**Rattus norvegicus Serine--tRNA ligase, cytoplasmic (Sars)**

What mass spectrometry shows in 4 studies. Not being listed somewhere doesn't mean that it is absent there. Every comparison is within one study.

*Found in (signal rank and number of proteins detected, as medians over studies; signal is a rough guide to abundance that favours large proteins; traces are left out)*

neurointermediate lobe of pituitary | #1000 of 7400 (2 studies, 940 to 1100)
Sertoli cells | #1300 of 4400 (1 study)
spermatocytes | #1300 of 4300 (1 study)
spermatids | #1500 of 4200 (1 study)

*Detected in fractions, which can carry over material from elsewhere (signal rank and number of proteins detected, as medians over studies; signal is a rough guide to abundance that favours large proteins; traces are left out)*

L6 myoblasts, membranes | #1200 of 6200 (1 study)